SDCBP Uncharacterized protein in Gallus gallus

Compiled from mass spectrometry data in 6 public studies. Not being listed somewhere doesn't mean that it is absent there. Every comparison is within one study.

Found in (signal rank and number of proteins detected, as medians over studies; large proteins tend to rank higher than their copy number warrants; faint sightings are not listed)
- chondrogenic micromass culture [no. 820 of 5900 (1 study)]
- midbrain [no. 1600 of 5800 (1 study)]
- brain [no. 2300 of 6300 (1 study)]
- bursa of Fabricius (Gallus gallus with Reticuloendotheliosis virus) [no. 2200 of 5600 (1 study)]
- DT40 cells [no. 2300 of 5100 (2 studies, 1400 to 3200)]